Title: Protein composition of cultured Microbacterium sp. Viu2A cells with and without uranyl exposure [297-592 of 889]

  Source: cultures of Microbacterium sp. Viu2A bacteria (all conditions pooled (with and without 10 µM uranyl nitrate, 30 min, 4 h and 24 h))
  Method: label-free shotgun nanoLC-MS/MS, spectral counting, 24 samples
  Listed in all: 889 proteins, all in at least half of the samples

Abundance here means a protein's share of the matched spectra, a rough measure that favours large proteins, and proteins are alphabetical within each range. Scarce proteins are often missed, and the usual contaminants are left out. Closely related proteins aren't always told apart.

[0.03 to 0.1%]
Aromatic amino acid aminotransferase (A0A4Y4B141); TetR family transcriptional regulator (A0A4Y4B9W7); Ornithine carbamoyltransferase (argF); Argininosuccinate lyase (argH); Arginine biosynthesis bifunctional protein ArgJ (argJ); 3-dehydroquinate synthase (aroB); Chorismate synthase (aroC); Coproheme decarboxylase (chdC); Cytochrome c oxidase subunit 1 (ctaD1); PF03932 family protein CutC (cutC); 4-hydroxy-tetrahydrodipicolinate synthase (dapA); 4-hydroxy-tetrahydrodipicolinate reductase (dapB); 2,3,4,5-tetrahydropyridine-2,6-dicarboxylate N-succinyltransferase (dapD); Diaminopimelate epimerase (dapF); ATP-dependent RNA helicase DeaD (deaD); phosphoenolpyruvate--glycerone phosphotransferase (dhaK); Chromosomal replication initiator protein DnaA (dnaA); DNA polymerase III subunit gamma/tau (dnaX); Elongation factor P (efp); GTPase Era (era); Iron-sulfur cluster insertion protein ErpA (erpA); Amino acid ABC transporter substrate-binding protein (F6W70_00125); 2-oxoisovalerate dehydrogenase subunit alpha (F6W70_00380); GNAT family N-acetyltransferase (F6W70_01710); Uncharacterized protein (F6W70_01750).
Alkene reductase (F6W70_02250); Extracellular solute-binding protein (F6W70_02285); SDR family oxidoreductase (F6W70_02640); Polyprenyl synthetase family protein (F6W70_02825); ABC transporter (F6W70_02880); UPF0336 protein F6W70_03100 (F6W70_03100); Alpha-hydroxy-acid oxidizing protein (F6W70_03545); NAD(P)H-binding protein (F6W70_03890); methylmalonate-semialdehyde dehydrogenase (CoA acylating) (F6W70_04280); Aspartate aminotransferase family protein (F6W70_04290); Glycosyltransferase family 2 protein (F6W70_05895); ABC transporter substrate-binding protein (F6W70_06190); Peptidyl-prolyl cis-trans isomerase (F6W70_06600); TIGR00730 family Rossman fold protein (F6W70_06690); S9 family peptidase (F6W70_06760); Histidinol-phosphatase (F6W70_07110); Trehalose-6-phosphate synthase (F6W70_07170); DUF6458 domain-containing protein (F6W70_08000); Dihydrolipoamide acetyltransferase component of pyruvate dehydrogenase complex (F6W70_08040); M20/M25/M40 family metallo-hydrolase (F6W70_08115); Probable transcriptional regulatory protein F6W70_08635 (F6W70_08635); Sulfurtransferase (F6W70_08780); DUF3071 domain-containing protein (F6W70_08880); DNA topoisomerase (ATP-hydrolyzing) (F6W70_08890); DNA topoisomerase (ATP-hydrolyzing) (F6W70_08895).
PhoH-like protein (F6W70_09560); tetrahydrofolate synthase (F6W70_09865); L-threonine 3-dehydrogenase (F6W70_09925); SDR family oxidoreductase (F6W70_10895); Amidohydrolase (F6W70_11445); Glycoside hydrolase family 13 protein (F6W70_11525); DUF4097 domain-containing protein (F6W70_11815); MoxR family ATPase (F6W70_12110); WXG100 family type VII secretion target (F6W70_12220); Threonine synthase (F6W70_13060); Sugar ABC transporter substrate-binding protein (F6W70_13475); Uncharacterized protein (F6W70_14555); 3-hydroxyacyl-CoA dehydrogenase family protein (F6W70_14740); Dihydrolipoamide acetyltransferase component of pyruvate dehydrogenase complex (F6W70_14760); Class I SAM-dependent RNA methyltransferase (F6W70_15270); Isopeptide-forming domain-containing fimbrial protein (F6W70_16090); Signal recognition particle protein (ffh); Cell division ATP-binding protein FtsE (ftsE); ATP-dependent zinc metalloprotease FtsH (ftsH); UDP-glucose 4-epimerase (galE); Glycine cleavage system protein GcvH (gcvH); Aminomethyltransferase (gcvT); Glucose-1-phosphate adenylyltransferase (glgC); Phosphoglucosamine mutase (glmM); Bifunctional protein GlmU (glmU).
ABC-type polar-amino-acid transporter (gluA); Guanylate kinase (gmk); Glycerol-3-phosphate dehydrogenase (gpsA); Transcription elongation factor GreA (greA); GMP reductase (guaB1); Glutamate-1-semialdehyde 2,1-aminomutase (hemL); 1-(5-phosphoribosyl)-5-[(5-phosphoribosylamino)methylideneamino] imidazole-4-carboxamide isomerase (hisA); ATP phosphoribosyltransferase (hisG); Histidine--tRNA ligase (hisS); Imidazolonepropionase (hutI); Elongation factor 4 (lepA); 2-isopropylmalate synthase (leuA); 3-isopropylmalate dehydratase large subunit (leuC); Lysine--tRNA ligase (lysS); Methionine aminopeptidase (map_1); Methionine--tRNA ligase (metG); L-glyceraldehyde 3-phosphate reductase (mgrA); non-specific serine/threonine protein kinase (MLI01_01260); DNA helicase (MLI01_01330); ATP-binding protein (MLI01_01390); ABC transporter substrate-binding protein (MLI01_02010); Replicative DNA helicase (MLI01_02240); Sugar ABC transporter substrate-binding protein (MLI01_04550); Sugar ABC transporter permease (MLI01_04570); UTP--glucose-1-phosphate uridylyltransferase (MLI01_05960).
Putative aminotransferase (MLI01_06210); Aminopeptidase N (MLI01_07040); DUF8094 domain-containing protein (MLI01_07800); Pyruvate dehydrogenase E1 component alpha subunit (MLI01_08530); Uncharacterized protein (MLI01_09600); Dipeptidase (MLI01_10630); CobQ/CobB/MinD/ParA nucleotide binding domain-containing protein (MLI01_11030); Chromosome partitioning ATPase (MLI01_11050); 2-oxoisovalerate dehydrogenase subunit alpha (MLI01_12640); Putative beta-ketoadipyl-CoA thiolase (MLI01_12680); Phenylacetate-coenzyme A ligase (MLI01_12730); Fumarylacetoacetase-like C-terminal domain-containing protein (MLI01_12990); Membrane protein (MLI01_14470); UPF0256 protein (MLI01_14770); Putative regulatory protein (MLI01_15030); Superoxide dismutase (MLI01_15220); Allophanate hydrolase (MLI01_15440); biotin carboxylase (MLI01_15450); Glycosyl transferase (MLI01_17110); Aminoglycoside phosphotransferase domain-containing protein (MLI01_17330); Succinyl-diaminopimelate desuccinylase (MLI01_17550); DUF885 domain-containing protein (MLI01_18650); Alpha-L-glutamate ligase-related protein ATP-grasp domain-containing protein (MLI01_19760); Hydantoinase (MLI01_21210); 3-hydroxyisobutyrate dehydrogenase (MLI01_23000).
SseB protein N-terminal domain-containing protein (MLI01_24100); Hydantoinase subunit beta (MLI01_24440); Iron siderophore-binding protein (MLI01_24830); Threonine aldolase (MLI01_26260); Endolytic murein transglycosylase (mltG); Uncharacterized protein (MTE01_14440); Mannitol-1-phosphate 5-dehydrogenase (mtlD); UDP-N-acetylenolpyruvoylglucosamine reductase (murB); UDP-N-acetylmuramate--L-alanine ligase (murC); UDP-N-acetylmuramyl-tripeptide synthetase (murE); Siderophore-interacting protein (mxcB); Glucosamine-6-phosphate deaminase (nagB); LamB/YcsF family protein (NMQ05_01925); Rhodanese-like domain-containing protein (NMQ05_03655); GuaB3 family IMP dehydrogenase-related protein (NMQ05_05310); Serine hydroxymethyltransferase (NMQ05_05625); Ribose-phosphate diphosphokinase (NMQ05_06000); NAD(P)H-quinone dehydrogenase (NMQ05_06345); Beta-ketoacyl-ACP reductase (NMQ05_08155); ABC transporter ATP-binding protein (NMQ05_08180); C4-type zinc ribbon domain-containing protein (NMQ05_08280); SPOR domain-containing protein (NMQ05_08305); Alpha-ketoacid dehydrogenase subunit beta (NMQ05_09280); Ribose-5-phosphate isomerase (NMQ05_09360); FKBP-type peptidyl-prolyl cis-trans isomerase (NMQ05_10475).
6-phosphofructokinase (NMQ05_10515); 1-acyl-sn-glycerol-3-phosphate acyltransferase (NMQ05_10675); SDR family oxidoreductase (NMQ05_11115); Bifunctional dTDP-4-dehydrorhamnose 3,5-epimerase family protein/NAD(P)-dependent oxidoreductase (NMQ05_11505); CDP-glycerol glycerophosphotransferase family protein (NMQ05_11555); Ferredoxin family protein (NMQ05_11790); Alpha/beta hydrolase (NMQ05_11985); Carbonic anhydrase (NMQ05_12100); Gfo/Idh/MocA family oxidoreductase (NMQ05_12830); DEAD/DEAH box helicase (NMQ05_13525); Universal stress protein (NMQ05_14305); Acyl-CoA dehydrogenase family protein (NMQ05_15965); Bifunctional 2-methylcitrate synthase/citrate synthase (NMQ05_15980); Aldo/keto reductase family protein (NMQ05_16150); Uroporphyrinogen-III synthase (NMQ05_16295); ABC transporter substrate-binding protein (NMQ05_16545); DnaJ domain-containing protein (NMQ05_16870); DNA-binding protein (NMQ05_18220); Class 1b ribonucleoside-diphosphate reductase subunit beta (nrdF); Transcription termination factor NusA (nusA); Phenylacetic acid degradation protein (paaE); Chromosome partitioning protein ParB (parB); Phenylalanine--tRNA ligase alpha subunit (pheS); Phosphate-binding protein (pstS); Phosphate acetyltransferase (pta).
Phosphoribosylaminoimidazole-succinocarboxamide synthase (purC); Amidophosphoribosyltransferase (purF); N5-carboxyaminoimidazole ribonucleotide synthase (purK); Phosphoribosylformylglycinamidine synthase subunit PurQ (purQ); ABC transporter substrate-binding protein (PWF71_00540); GntR family transcriptional regulator (PWF71_02420); ABC transporter substrate-binding protein (PWF71_04510); NCS2 family permease (PWF71_04780); ATP-binding cassette domain-containing protein (PWF71_05685); DUF4191 domain-containing protein (PWF71_07630); DUF3710 domain-containing protein (PWF71_07725); Pyridoxamine 5'-phosphate oxidase family protein (PWF71_09860); anthranilate synthase (PWF71_09905); Bifunctional o-acetylhomoserine/o-acetylserine sulfhydrylase (PWF71_10400); ABC transporter ATP-binding protein (PWF71_10755); Transglycosylase domain-containing protein (PWF71_13060); Tetratricopeptide repeat protein (PWF71_13425); Gamma-aminobutyraldehyde dehydrogenase (PWF71_14965); Exodeoxyribonuclease III (PWF71_15720); D-inositol 3-phosphate glycosyltransferase (PWF71_15835); ABC transporter substrate-binding protein (PWF71_17410); Dihydroorotase (pyrC); 30S ribosome-binding factor RbfA (rbfA); 50S ribosomal protein L21 (rplU); Small ribosomal subunit protein bS20 (rpsT).
Succinate dehydrogenase, cytochrome b556 subunit (sdhC); Protein translocase subunit SecD (secD); Protein translocase subunit SecY (secY); Fe-S cluster assembly protein SufD (sufD); Triosephosphate isomerase (tpiA); Tryptophan synthase alpha chain (trpA); Tryptophan synthase beta chain (trpB); indole-3-glycerol-phosphate synthase (trpC1); Thioredoxin reductase (trxB); Tyrosine--tRNA ligase (tyrS); Probable cell division protein WhiA (whiA); Lipoprotein (ycdO); Redox-regulated ATPase YchF (ychF).

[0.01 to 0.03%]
3-phosphoshikimate 1-carboxyvinyltransferase (aroA); ATP synthase subunit a (atpB); D-alanine--D-alanine ligase (ddl); dUTP diphosphatase (dut); 1-deoxy-D-xylulose-5-phosphate synthase (dxs2); DUF3618 domain-containing protein (F6W70_01320); Uncharacterized protein (F6W70_02070); DNA-binding response regulator (F6W70_04020); Uncharacterized protein (F6W70_05170); General stress protein 17M-like domain-containing protein (F6W70_05560); AMP-binding protein (F6W70_07820); WYL domain-containing protein (F6W70_08145); AI-2E family transporter (F6W70_08980); Septum formation-related domain-containing protein (F6W70_09430); Prephenate dehydrogenase (F6W70_10685); ABC transporter permease subunit (F6W70_11665); Acyl-CoA dehydrogenase (F6W70_11945); HAD family phosphatase (F6W70_12570); N-acetyltransferase (F6W70_14465); Alpha-ketoacid dehydrogenase subunit beta (F6W70_14765); acetyl-CoA C-acyltransferase (fadA); Electron transfer flavoprotein subunit beta (fixA).
1,4-alpha-glucan branching protein GlgB (glgB); Alpha-1,4-glucan:maltose-1-phosphate maltosyltransferase (glgE); Porphobilinogen deaminase (hemC1); Uroporphyrinogen decarboxylase (hemE); Imidazole glycerol phosphate synthase subunit HisF (hisF); L-threonine dehydratase catabolic TdcB (ilvA); Translation initiation factor IF-1 (infA); 3-isopropylmalate dehydratase small subunit (leuD); 1,4-dihydroxy-2-naphthoyl-CoA synthase (menB); Demethylmenaquinone methyltransferase (menG); S-adenosylmethionine synthase (metK); Hypothetical MoxR-like ATPase (MLI01_00740); CCA tRNA nucleotidyltransferase (MLI01_01860); RNA methyltransferase (MLI01_11450); Mannitol-specific phosphotransferase enzyme IIA component (MLI01_12070); ABC transporter ATP-binding protein (MLI01_12600); Metal-dependent hydrolase (MLI01_13720); Oxidoreductase/dehydrogenase (MLI01_14400); thioredoxin-dependent peroxiredoxin (MLI01_14820); FAD-dependent oxidoreductase (MLI01_15730); Putative carbon starvation protein (MLI01_15980); Large extracellular alpha-helical protein (MLI01_16800).
Sphingosine kinase (MLI01_19900); Uncharacterized protein (MLI01_31970); Glycerol transporter (MTE01_05330); MetQ/NlpA family ABC transporter substrate-binding protein (NMQ05_05960); Quinone-dependent dihydroorotate dehydrogenase (NMQ05_07260); Aldehyde dehydrogenase family protein (NMQ05_07535); Aldehyde dehydrogenase family protein (NMQ05_07540); Glutamate-5-semialdehyde dehydrogenase (NMQ05_07690); Coenzyme F420-0:L-glutamate ligase (NMQ05_08385); Aconitate hydratase (NMQ05_08455); Fumarylacetoacetate hydrolase family protein (NMQ05_10020); Zinc-dependent metalloprotease (NMQ05_11640); Class I SAM-dependent methyltransferase (NMQ05_11750); Fe-S cluster assembly protein HesB (NMQ05_11975); 4-hydroxy-3-methylbut-2-enyl diphosphate reductase (NMQ05_12080); NYN domain-containing protein (NMQ05_12835); Response regulator transcription factor (NMQ05_15185); Enoyl-CoA hydratase-related protein (NMQ05_15955); Multidrug transporter (NMQ05_17170); GTPase Obg (obg); Oligoribonuclease (orn); Trehalose-phosphatase (otsB).
Polyphosphate kinase (ppk); Peptide chain release factor 1 (prfA); Methylisocitrate lyase (prpB); Formyltetrahydrofolate deformylase (purU); ABC transporter permease (PWF71_05520); Nicotinate phosphoribosyltransferase (PWF71_05700); DivIVA domain-containing protein (PWF71_08850); Sugar phosphate isomerase/epimerase (PWF71_12085); DNA modification methylase (PWF71_12845); Extracellular solute-binding protein (PWF71_13820); Orotidine-5'-phosphate decarboxylase (pyrF); 23S rRNA (Guanosine(2251)-2'-O)-methyltransferase RlmB (rlmB); Probable dual-specificity RNA methyltransferase RlmN (rlmN); 16S rRNA (Cytosine(1402)-N(4))-methyltransferase RsmH (rsmH); Homoserine kinase (thrB); Anthranilate phosphoribosyltransferase (trpD1); Uracil phosphoribosyltransferase (upp).